Title: TMEM199 – Transmembrane protein 199 in Canis lupus

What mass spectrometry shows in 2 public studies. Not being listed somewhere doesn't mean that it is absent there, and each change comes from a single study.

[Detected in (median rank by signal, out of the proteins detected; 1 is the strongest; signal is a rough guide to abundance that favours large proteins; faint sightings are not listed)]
endothelial colony-forming cells: no. 4800 of 7200 (1 study)

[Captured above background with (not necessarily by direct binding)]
claudin 10b pull-down vs GFP alone [anti-GFP pull-downs from MDCK-C7 cells expressing tagged human claudins or GFP]: 2.6-fold (n=4)
claudin 18.1 pull-down vs GFP alone [anti-GFP pull-downs from MDCK-C7 cells expressing tagged human claudins or GFP]: quantified only in Claudin 18.1 (n=4)